**Bos taurus MAD1L1 (MAD1L1 protein) [A7MB59]**

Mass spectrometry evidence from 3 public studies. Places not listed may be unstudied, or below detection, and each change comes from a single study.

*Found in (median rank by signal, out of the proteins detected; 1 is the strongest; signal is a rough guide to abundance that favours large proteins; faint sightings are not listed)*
* MDBK cells: rank 1900 of 3100 (1 study)
* MDBK cells (Bos taurus with Caprine alphaherpesvirus 1): rank 2000 of 3100 (1 study)
* myoblasts: rank 3100 of 4800 (1 study)
* testis: rank 3000 of 4400 (1 study)